yhdE (dTTP/UTP pyrophosphatase), Escherichia coli

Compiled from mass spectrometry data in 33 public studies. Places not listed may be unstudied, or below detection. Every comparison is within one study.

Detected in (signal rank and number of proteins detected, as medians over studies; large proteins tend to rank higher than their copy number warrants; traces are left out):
  cultured cells (Escherichia coli with Escherichia virus T7); rank 1100 of 2700 (1 study)
  cultured cells (Escherichia coli with Escherichia phage hildybeyeler); rank 1200 of 2400 (1 study)
  cultured cells; rank 1200 of 2200 (27 studies, middle half 970 to 1400)
  biofilm; rank 1500 of 2400 (1 study)

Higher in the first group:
  90 min outgrowth vs stationary phase (0 min), in Escherichia coli K-12 cells growing in LB: 3.6x (n=2)
  nitroxoline-resistant mutant M10 vs wild type, in Escherichia coli ATCC 25922 grown to early stationary phase in Mueller-Hinton broth: 2.3x (n=4)
  5x rnpA49 amplification vs rnpA49 parent, both at 40 C, in Escherichia coli K-12 MG1655 cultures: 1.3x (n=2)
  corramycin (0.125x MIC) vs DMSO, in Escherichia coli ATCC 25922 cells grown in LB to early stationary phase: 1.8x (n=4)

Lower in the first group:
  editing-deficient IleRS vs wild-type IleRS, both with clpB deletion and valine added, in Escherichia coli K-12 cells: 1.6x (n=4)
  valine added vs no addition, editing-deficient IleRS with clpB deletion, in Escherichia coli K-12 cells: 1.7x (n=4)
  exponential phase vs lag phase, in Escherichia coli K-12 DH5α cells grown in M9LB medium: 1.4x (n=3)